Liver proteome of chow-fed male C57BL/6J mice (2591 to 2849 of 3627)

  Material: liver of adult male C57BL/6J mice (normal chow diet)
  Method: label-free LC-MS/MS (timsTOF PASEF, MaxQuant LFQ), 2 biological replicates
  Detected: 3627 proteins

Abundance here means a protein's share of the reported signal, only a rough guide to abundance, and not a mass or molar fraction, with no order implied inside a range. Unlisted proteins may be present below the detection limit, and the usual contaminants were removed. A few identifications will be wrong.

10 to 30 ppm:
{"gene_name": "Acbd3", "protein_name": "Golgi resident protein GCP60"}
{"gene_name": "Acox3", "protein_name": "Peroxisomal acyl-coenzyme A oxidase 3"}
{"gene_name": "Adck5", "protein_name": "Uncharacterized aarF domain-containing protein kinase 5"}
{"gene_name": "Add3", "protein_name": "Gamma-adducin"}
{"gene_name": "Afg3l1", "protein_name": "Mitochondrial inner membrane m-AAA protease component AFG3L1"}
{"gene_name": "Agfg1", "protein_name": "Arf-GAP domain and FG repeat-containing protein 1"}
{"gene_name": "Aifm2", "protein_name": "Ferroptosis suppressor protein 1"}
{"gene_name": "Alas1", "protein_name": "5-aminolevulinate synthase, non-specific, mitochondrial"}
{"gene_name": "Ank3", "protein_name": "Ankyrin-3"}
{"gene_name": "Appl1", "protein_name": "DCC-interacting protein 13-alpha"}
{"gene_name": "Arhgef12", "protein_name": "Rho guanine nucleotide exchange factor 12"}
{"gene_name": "Atpaf2", "protein_name": "ATP synthase mitochondrial F1 complex assembly factor 2"}
{"gene_name": "Atxn10", "protein_name": "Ataxin-10"}
{"gene_name": "Atxn7l3b", "protein_name": "Ataxin-7-like protein 3B"}
{"gene_name": "Bccip", "protein_name": "BRCA2 and CDKN1A-interacting protein"}
{"gene_name": "Bclaf1", "protein_name": "Bcl-2-associated transcription factor 1"}
{"gene_name": "Bin1", "protein_name": "Myc box-dependent-interacting protein 1"}
{"gene_name": "Bnip3", "protein_name": "BCL2/adenovirus E1B 19 kDa protein-interacting protein 3"}
{"gene_name": "Cnot1", "protein_name": "CCR4-NOT transcription complex subunit 1"}
{"gene_name": "Cpn2", "protein_name": "Carboxypeptidase N subunit 2"}
{"gene_name": "Csnk2a2", "protein_name": "Casein kinase II subunit alpha'"}
{"gene_name": "Dhx29", "protein_name": "ATP-dependent RNA helicase DHX29"}
{"gene_name": "Dnajb1", "protein_name": "DnaJ homolog subfamily B member 1"}
{"gene_name": "Elp1", "protein_name": "Elongator complex protein 1"}
{"gene_name": "Exosc4", "protein_name": "Exosome complex component RRP41"}
{"gene_name": "Fads6", "protein_name": "Fatty acid desaturase 6"}
{"gene_name": "Fam83h", "protein_name": "Protein FAM83H"}
{"gene_name": "Fam98a", "protein_name": "Protein FAM98A"}
{"gene_name": "Fmo2", "protein_name": "Dimethylaniline monooxygenase [N-oxide-forming] 2"}
{"gene_name": "Fmo4", "protein_name": "Dimethylaniline monooxygenase [N-oxide-forming] 4"}
{"gene_name": "Gabarapl1", "protein_name": "Gamma-aminobutyric acid receptor-associated protein-like 1"}
{"gene_name": "Gatd1", "protein_name": "Glutamine amidotransferase-like class 1 domain-containing protein 1"}
{"gene_name": "Ggct", "protein_name": "Gamma-glutamylcyclotransferase"}
{"gene_name": "Gns", "protein_name": "N-acetylglucosamine-6-sulfatase"}
{"gene_name": "Golga3", "protein_name": "Golgin subfamily A member 3"}
{"gene_name": "Gtf2i", "protein_name": "General transcription factor II-I"}
{"gene_name": "Isg15", "protein_name": "Ubiquitin-like protein ISG15"}
{"gene_name": "Ivns1abp", "protein_name": "Influenza virus NS1A-binding protein homolog"}
{"gene_name": "Kif13a", "protein_name": "Kinesin-like protein KIF13A"}
{"gene_name": "Letmd1", "protein_name": "LETM1 domain-containing protein 1"}
{"gene_name": "Lsm8", "protein_name": "U6 snRNA-associated Sm-like protein LSm8"}
{"gene_name": "Mapk3", "protein_name": "Mitogen-activated protein kinase 3"}
{"gene_name": "Mcu", "protein_name": "Calcium uniporter protein, mitochondrial"}
{"gene_name": "Mecp2", "protein_name": "Methyl-CpG-binding protein 2"}
{"gene_name": "Mrpl21", "protein_name": "Large ribosomal subunit protein bL21m"}
{"gene_name": "Mrpl46", "protein_name": "Large ribosomal subunit protein mL46"}
{"gene_name": "Mrpl50", "protein_name": "Large ribosomal subunit protein mL50"}
{"gene_name": "Mrpl9", "protein_name": "Large ribosomal subunit protein bL9m"}
{"gene_name": "Mrps10", "protein_name": "Small ribosomal subunit protein uS10m"}
{"gene_name": "Mrps11", "protein_name": "Small ribosomal subunit protein uS11m"}
{"gene_name": "Mrps15", "protein_name": "Small ribosomal subunit protein uS15m"}
{"gene_name": "Mrps6", "protein_name": "Small ribosomal subunit protein bS6m"}
{"gene_name": "Mtus1", "protein_name": "Microtubule-associated tumor suppressor 1 homolog"}
{"gene_name": "Nck1", "protein_name": "SH2/SH3 adapter protein Nck1"}
{"gene_name": "Nedd8", "protein_name": "Ubiquitin-like protein NEDD8"}
{"gene_name": "Nek7", "protein_name": "Serine/threonine-protein kinase Nek7"}
{"gene_name": "Ngly1", "protein_name": "Peptide-N(4)-(N-acetyl-beta-glucosaminyl)asparagine amidase"}
{"gene_name": "Nt5c2", "protein_name": "Cytosolic purine 5'-nucleotidase"}
{"gene_name": "Nubpl", "protein_name": "Iron-sulfur cluster transfer protein NUBPL"}
{"gene_name": "Nudcd1", "protein_name": "NudC domain-containing protein 1"}
{"gene_name": "Oasl1", "protein_name": "2'-5'-oligoadenylate synthase-like protein 1"}
{"gene_name": "Obscn", "protein_name": "Obscurin"}
{"gene_name": "Osgep", "protein_name": "tRNA N6-adenosine threonylcarbamoyltransferase"}
{"gene_name": "Oxa1l", "protein_name": "Mitochondrial inner membrane protein OXA1L"}
{"gene_name": "Parp9", "protein_name": "Protein mono-ADP-ribosyltransferase PARP9"}
{"gene_name": "Pds5b", "protein_name": "Sister chromatid cohesion protein PDS5 homolog B"}
{"gene_name": "Pfdn2", "protein_name": "Prefoldin subunit 2"}
{"gene_name": "Ppp1r21", "protein_name": "Protein phosphatase 1 regulatory subunit 21"}
{"gene_name": "Prpf6", "protein_name": "Pre-mRNA-processing factor 6"}
{"gene_name": "Pspc1", "protein_name": "Paraspeckle component 1"}
{"gene_name": "Ptpmt1", "protein_name": "Phosphatidylglycerophosphatase and protein-tyrosine phosphatase 1"}
{"gene_name": "Rab43", "protein_name": "Ras-related protein Rab-43"}
{"gene_name": "Rbks", "protein_name": "Ribokinase"}
{"gene_name": "Rdh14", "protein_name": "Retinol dehydrogenase 14"}
{"gene_name": "Rheb", "protein_name": "GTP-binding protein Rheb"}
{"gene_name": "Rictor", "protein_name": "Rapamycin-insensitive companion of mTOR"}
{"gene_name": "Sarnp", "protein_name": "SAP domain-containing ribonucleoprotein"}
{"gene_name": "Sco2", "protein_name": "Protein SCO2 homolog, mitochondrial"}
{"gene_name": "Septin8", "protein_name": "Septin-8"}
{"gene_name": "Serpinf1", "protein_name": "Pigment epithelium-derived factor"}
{"gene_name": "Slc35a3", "protein_name": "UDP-N-acetylglucosamine transporter"}
{"gene_name": "Slc3a2", "protein_name": "Amino acid transporter heavy chain SLC3A2"}
{"gene_name": "Smap1", "protein_name": "Stromal membrane-associated protein 1"}
{"gene_name": "Smpd1", "protein_name": "Sphingomyelin phosphodiesterase"}
{"gene_name": "Snap29", "protein_name": "Synaptosomal-associated protein 29"}
{"gene_name": "Snrpc", "protein_name": "U1 small nuclear ribonucleoprotein C"}
{"gene_name": "Snx4", "protein_name": "Sorting nexin-4"}
{"gene_name": "Sra1", "protein_name": "Steroid receptor RNA activator 1"}
{"gene_name": "Srrm1", "protein_name": "Serine/arginine repetitive matrix protein 1"}
{"gene_name": "Stk38", "protein_name": "Serine/threonine-protein kinase 38"}
{"gene_name": "Strn", "protein_name": "Striatin"}
{"gene_name": "Tap2", "protein_name": "Antigen peptide transporter 2"}
{"gene_name": "Tapbp", "protein_name": "Tapasin"}
{"gene_name": "Tatdn1", "protein_name": "Deoxyribonuclease TATDN1"}
{"gene_name": "Tbc1d8b", "protein_name": "TBC1 domain family member 8B"}
{"gene_name": "Tcerg1", "protein_name": "Transcription elongation regulator 1"}
{"gene_name": "Timm29", "protein_name": "Mitochondrial import inner membrane translocase subunit Tim29"}
{"gene_name": "Tmem120a", "protein_name": "Transmembrane protein 120A"}
{"gene_name": "Tns2", "protein_name": "Tensin-2"}
{"gene_name": "Ubap2l", "protein_name": "Ubiquitin-associated protein 2-like"}
{"gene_name": "Ubtf", "protein_name": "Nucleolar transcription factor 1"}
{"gene_name": "Usp39", "protein_name": "Ubiquitin carboxyl-terminal hydrolase 39"}
{"gene_name": "Vps35l", "protein_name": "VPS35 endosomal protein-sorting factor-like"}
{"gene_name": "Vps45", "protein_name": "Vacuolar protein sorting-associated protein 45"}
{"gene_name": "Wdr77", "protein_name": "Methylosome protein WDR77"}
{"gene_name": "Yes1/Src", "protein_name": "Tyrosine-protein kinase Yes"}
{"gene_name": "Yipf5", "protein_name": "Protein YIPF5"}
{"gene_name": "Zswim8", "protein_name": "Zinc finger SWIM domain-containing protein 8"}

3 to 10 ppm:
{"symbol": "Abhd16a", "protein": "Phosphatidylserine lipase ABHD16A"}
{"symbol": "Agt", "protein": "Angiotensinogen"}
{"symbol": "Akap8", "protein": "A-kinase anchor protein 8"}
{"symbol": "Akt2", "protein": "RAC-beta serine/threonine-protein kinase"}
{"symbol": "Ampd2", "protein": "AMP deaminase 2"}
{"symbol": "Arih1", "protein": "E3 ubiquitin-protein ligase ARIH1"}
{"symbol": "Atp6v0a1", "protein": "V-type proton ATPase 116 kDa subunit a 1"}
{"symbol": "Atp6v1d", "protein": "V-type proton ATPase subunit D"}
{"symbol": "Babam2", "protein": "BRISC and BRCA1-A complex member 2"}
{"symbol": "Bche", "protein": "Cholinesterase"}
{"symbol": "Brap", "protein": "BRCA1-associated protein"}
{"symbol": "Bzw1", "protein": "eIF5-mimic protein 2"}
{"symbol": "C1s1", "protein": "Complement C1s-1 subcomponent"}
{"symbol": "Cadm1", "protein": "Cell adhesion molecule 1"}
{"symbol": "Col1a2", "protein": "Collagen alpha-2(I) chain"}
{"symbol": "Cox17", "protein": "Cytochrome c oxidase copper chaperone"}
{"symbol": "Cpsf1", "protein": "Cleavage and polyadenylation specificity factor subunit 1"}
{"symbol": "Crkl", "protein": "Crk-like protein"}
{"symbol": "Cul4b", "protein": "Cullin-4B"}
{"symbol": "Dhx36", "protein": "ATP-dependent DNA/RNA helicase DHX36"}
{"symbol": "Diablo", "protein": "Diablo IAP-binding mitochondrial protein"}
{"symbol": "Dnajb2", "protein": "DnaJ homolog subfamily B member 2"}
{"symbol": "Drg2", "protein": "Developmentally-regulated GTP-binding protein 2"}
{"symbol": "Edc4", "protein": "Enhancer of mRNA-decapping protein 4"}
{"symbol": "Efr3a", "protein": "Protein EFR3 homolog A"}
{"symbol": "Elac2", "protein": "Zinc phosphodiesterase ELAC protein 2"}
{"symbol": "Ermp1", "protein": "Endoplasmic reticulum metallopeptidase 1"}
{"symbol": "Evi5", "protein": "Ecotropic viral integration site 5 protein"}
{"symbol": "Exoc2", "protein": "Exocyst complex component 2"}
{"symbol": "F5", "protein": "Coagulation factor V"}
{"symbol": "Fam91a1", "protein": "Protein FAM91A1"}
{"symbol": "Fau", "protein": "Ubiquitin-like FUBI-ribosomal protein eS30 fusion protein"}
{"symbol": "Fdft1", "protein": "Squalene synthase"}
{"symbol": "Fermt3", "protein": "Fermitin family homolog 3"}
{"symbol": "Fn3k", "protein": "Fructosamine-3-kinase"}
{"symbol": "Fscn1", "protein": "Fascin"}
{"symbol": "G6pc1", "protein": "Glucose-6-phosphatase catalytic subunit 1"}
{"symbol": "Gadd45gip1", "protein": "Large ribosomal subunit protein mL64"}
{"symbol": "Gak", "protein": "Cyclin-G-associated kinase"}
{"symbol": "Ghitm", "protein": "Growth hormone-inducible transmembrane protein"}
{"symbol": "Gm2a", "protein": "Ganglioside GM2 activator"}
{"symbol": "Golga5", "protein": "Golgin subfamily A member 5"}
{"symbol": "Grb2", "protein": "Growth factor receptor-bound protein 2"}
{"symbol": "Grb7", "protein": "Growth factor receptor-bound protein 7"}
{"symbol": "Gtpbp1", "protein": "GTP-binding protein 1"}
{"symbol": "H1-5", "protein": "Histone H1.5"}
{"symbol": "Hnf4a", "protein": "Hepatocyte nuclear factor 4-alpha"}
{"symbol": "Hook2", "protein": "Protein Hook homolog 2"}
{"symbol": "Hspa13", "protein": "Heat shock 70 kDa protein 13"}
{"symbol": "Hspb8", "protein": "Heat shock protein beta-8"}
{"symbol": "Hypk", "protein": "Huntingtin-interacting protein K"}
{"symbol": "Icam1", "protein": "Intercellular adhesion molecule 1"}
{"symbol": "Igfbp2", "protein": "Insulin-like growth factor-binding protein 2"}
{"symbol": "Inpp5b", "protein": "Type II inositol 1,4,5-trisphosphate 5-phosphatase"}
{"symbol": "Itpr1", "protein": "Inositol 1,4,5-trisphosphate-gated calcium channel ITPR1"}
{"symbol": "Kpna2", "protein": "Importin subunit alpha-1"}
{"symbol": "Kpna6", "protein": "Importin subunit alpha-7"}
{"symbol": "Lamc1", "protein": "Laminin subunit gamma-1"}
{"symbol": "Larp4", "protein": "La-related protein 4"}
{"symbol": "Larp4b", "protein": "La-related protein 4B"}
{"symbol": "Ldhb", "protein": "L-lactate dehydrogenase B chain"}
{"symbol": "Luc7l", "protein": "Putative RNA-binding protein Luc7-like 1"}
{"symbol": "Mapk9/Mapk10", "protein": "Mitogen-activated protein kinase 9"}
{"symbol": "Marchf5", "protein": "E3 ubiquitin-protein ligase MARCHF5"}
{"symbol": "Marcks", "protein": "Myristoylated alanine-rich C-kinase substrate"}
{"symbol": "Mib1", "protein": "E3 ubiquitin-protein ligase MIB1"}
{"symbol": "Mrpl19", "protein": "Large ribosomal subunit protein bL19m"}
{"symbol": "Mrpl27", "protein": "Large ribosomal subunit protein bL27m"}
{"symbol": "Mrpl30", "protein": "Large ribosomal subunit protein uL30m"}
{"symbol": "Mrpl38", "protein": "Large ribosomal subunit protein mL38"}
{"symbol": "Mrpl4", "protein": "Large ribosomal subunit protein uL4m"}
{"symbol": "Mrpl58", "protein": "Large ribosomal subunit protein mL62"}
{"symbol": "Mrps24", "protein": "Small ribosomal subunit protein uS3m"}
{"symbol": "Mrps34", "protein": "Small ribosomal subunit protein mS34"}
{"symbol": "Msmo1", "protein": "Methylsterol monooxygenase 1"}
{"symbol": "Mvd", "protein": "Diphosphomevalonate decarboxylase"}
{"symbol": "Myorg", "protein": "Myogenesis-regulating glycosidase"}
{"symbol": "Nadsyn1", "protein": "Glutamine-dependent NAD(+) synthetase"}
{"symbol": "Ncbp1", "protein": "Nuclear cap-binding protein subunit 1"}
{"symbol": "Nckap1", "protein": "Nck-associated protein 1"}
{"symbol": "Nfia", "protein": "Nuclear factor 1 A-type"}
{"symbol": "Ngp", "protein": "Neutrophilic granule protein"}
{"symbol": "Nmnat3", "protein": "Nicotinamide/nicotinic acid mononucleotide adenylyltransferase 3"}
{"symbol": "Nmral1", "protein": "NmrA-like family domain-containing protein 1"}
{"symbol": "Nptn", "protein": "Neuroplastin"}
{"symbol": "Nubp2", "protein": "Cytosolic Fe-S cluster assembly factor NUBP2"}
{"symbol": "Nudt14", "protein": "Uridine diphosphate glucose pyrophosphatase NUDT14"}
{"symbol": "Nudt8", "protein": "Mitochondrial coenzyme A diphosphatase NUDT8"}
{"symbol": "Nup54", "protein": "Nuclear pore complex protein Nup54"}
{"symbol": "Osbpl8", "protein": "Oxysterol-binding protein-related protein 8"}
{"symbol": "Ostf1", "protein": "Osteoclast-stimulating factor 1"}
{"symbol": "Palmd", "protein": "Palmdelphin"}
{"symbol": "Paqr9", "protein": "Membrane progesterone receptor epsilon"}
{"symbol": "Parp3", "protein": "Protein mono-ADP-ribosyltransferase PARP3"}
{"symbol": "Pex11g", "protein": "Peroxisomal membrane protein 11C"}
{"symbol": "Pf4", "protein": "Platelet factor 4"}
{"symbol": "Pfdn5", "protein": "Prefoldin subunit 5"}
{"symbol": "Pik3r1", "protein": "Phosphatidylinositol 3-kinase regulatory subunit alpha"}
{"symbol": "Pld4", "protein": "5'-3' exonuclease PLD4"}
{"symbol": "Plin5", "protein": "Perilipin-5"}
{"symbol": "Pnkd", "protein": "Probable thioesterase PNKD"}
{"symbol": "Polr2b", "protein": "DNA-directed RNA polymerase II subunit RPB2"}
{"symbol": "Polr2h", "protein": "DNA-directed RNA polymerases I, II, and III subunit RPABC3"}
{"symbol": "Ppfibp2", "protein": "Liprin-beta-2"}
{"symbol": "Ppp3ca/Ppp3cb", "protein": "Protein phosphatase 3 catalytic subunit alpha"}
{"symbol": "Ppp4c", "protein": "Serine/threonine-protein phosphatase 4 catalytic subunit"}
{"symbol": "Prorsd1", "protein": "Prolyl-tRNA synthetase associated domain-containing protein 1"}
{"symbol": "Prpf4", "protein": "U4/U6 small nuclear ribonucleoprotein Prp4"}
{"symbol": "Ptma", "protein": "Prothymosin alpha"}
{"symbol": "Ptpn1", "protein": "Tyrosine-protein phosphatase non-receptor type 1"}
{"symbol": "Ptpn23", "protein": "Tyrosine-protein phosphatase non-receptor type 23"}
{"symbol": "Ranbp3", "protein": "Ran-binding protein 3"}
{"symbol": "Rbbp6", "protein": "E3 ubiquitin-protein ligase RBBP6"}
{"symbol": "Ripk1", "protein": "Receptor-interacting serine/threonine-protein kinase 1"}
{"symbol": "Romo1", "protein": "Reactive oxygen species modulator 1"}
{"symbol": "Rpap3", "protein": "RNA polymerase II-associated protein 3"}
{"symbol": "Rps29", "protein": "Small ribosomal subunit protein uS14"}
{"symbol": "Rps6ka1", "protein": "Ribosomal protein S6 kinase alpha-1"}
{"symbol": "Rras2", "protein": "Ras-related protein R-Ras2"}
{"symbol": "Rufy3", "protein": "Protein RUFY3"}
{"symbol": "Scrib", "protein": "Protein scribble homolog"}
{"symbol": "Selenof", "protein": "Selenoprotein F"}
{"symbol": "Selenot", "protein": "Thioredoxin reductase-like selenoprotein T"}
{"symbol": "Serpina3m", "protein": "Serine protease inhibitor A3M"}
{"symbol": "Sf3b6", "protein": "Splicing factor 3B subunit 6"}
{"symbol": "Sh3bgrl3", "protein": "SH3 domain-binding glutamic acid-rich-like protein 3"}
{"symbol": "Slc25a4", "protein": "ADP/ATP translocase 1"}
{"symbol": "Slc31a1", "protein": "High affinity copper uptake protein 1"}
{"symbol": "Slc39a14", "protein": "Metal cation symporter ZIP14"}
{"symbol": "Slk", "protein": "STE20-like serine/threonine-protein kinase"}
{"symbol": "Smpdl3a", "protein": "Cyclic GMP-AMP phosphodiesterase SMPDL3A"}
{"symbol": "Snrpd1", "protein": "Small nuclear ribonucleoprotein Sm D1"}
{"symbol": "Sptb", "protein": "Spectrin beta chain, erythrocytic"}
{"symbol": "Srsf6", "protein": "Serine/arginine-rich splicing factor 6"}
{"symbol": "Tapt1", "protein": "Transmembrane anterior posterior transformation protein 1"}
{"symbol": "Tcea1", "protein": "Transcription elongation factor A protein 1"}
{"symbol": "Thbs1", "protein": "Thrombospondin-1"}
{"symbol": "Timmdc1", "protein": "Complex I assembly factor TIMMDC1, mitochondrial"}
{"symbol": "Tmem126b", "protein": "Complex I assembly factor TMEM126B, mitochondrial"}
{"symbol": "Tmx2", "protein": "Thioredoxin-related transmembrane protein 2"}
{"symbol": "Tollip", "protein": "Toll-interacting protein"}
{"symbol": "Trmt10c", "protein": "tRNA methyltransferase 10 homolog C"}
{"symbol": "Txndc15", "protein": "Thioredoxin domain-containing protein 15"}
{"symbol": "Ubp1", "protein": "Upstream-binding protein 1"}
{"symbol": "Vbp1", "protein": "Prefoldin subunit 3"}
{"symbol": "Vcpip1", "protein": "Deubiquitinating protein VCPIP1"}
{"symbol": "Vmp1", "protein": "Vacuole membrane protein 1"}
{"symbol": "Wasf2", "protein": "Actin-binding protein WASF2"}
{"symbol": "Washc5", "protein": "WASH complex subunit 5"}
{"symbol": "Znf326", "protein": "DBIRD complex subunit ZNF326"}
{"symbol": "Zzef1", "protein": "Zinc finger ZZ-type and EF-hand domain-containing protein 1"}